**CFL2 Cofilin-2, Macaca mulatta**

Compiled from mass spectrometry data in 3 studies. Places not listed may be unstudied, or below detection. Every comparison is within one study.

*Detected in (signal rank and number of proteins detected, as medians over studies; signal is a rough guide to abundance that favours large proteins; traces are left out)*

• skeletal muscle; rank 100 of 2000 (1 study)
• heart; rank 180 of 3300 (1 study)
• cecum; rank 330 of 6500 (1 study)
• aortic arch; rank 300 of 4800 (1 study)
• femoral artery; rank 260 of 3500 (1 study)
• femoral vein; rank 280 of 3300 (1 study)
• ileocecum; rank 400 of 5300 (1 study)
• uterus; rank 390 of 4800 (1 study)
• carotid artery; rank 380 of 4500 (1 study)
• stomach; rank 470 of 6600 (1 study)
• facial skin; rank 370 of 3400 (1 study)
• fallopian tube; rank 510 of 6400 (1 study)
• hypothalamus; rank 510 of 6100 (1 study)
• skin of back; rank 490 of 5300 (1 study)
• duodenum; rank 530 of 5900 (1 study)
• supramarginal gyrus; rank 660 of 6200 (1 study)
• liver; rank 620 of 4900 (1 study)
• hippocampus; rank 730 of 5800 (1 study)
• superior temporal gyrus; rank 770 of 6000 (1 study)
• frontal pole; rank 840 of 6000 (1 study)
• ovary; rank 720 of 4400 (1 study)
• adrenal gland; rank 960 of 7100 (1 study)
• dorsolateral prefrontal cortex; rank 400 of 1100 (1 study)
• lung; rank 1100 of 6200 (1 study)
• spleen; rank 1300 of 6400 (1 study)
• primary visual cortex; rank 550 of 1200 (1 study)
• pituitary gland; rank 1400 of 7200 (1 study)
• entorhinal cortex; rank 730 of 1300 (1 study)
• thyroid gland; rank 1500 of 5000 (1 study)
• kidney; rank 1700 of 5900 (1 study)
• thymus; rank 2400 of 6800 (1 study)
• pancreas; rank 2400 of 5300 (1 study)

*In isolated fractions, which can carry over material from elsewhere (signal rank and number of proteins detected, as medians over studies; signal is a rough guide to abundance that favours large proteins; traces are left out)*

• lens nucleus, water-insoluble fraction; rank 64 of 270 (1 study)

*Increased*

• lens nucleus of female rhesus macaques; water-insoluble vs water-soluble fraction, young: 6.3× (n=4)
• lens nucleus of female rhesus macaques; water-insoluble vs water-soluble fraction, old: 9.1× (n=4)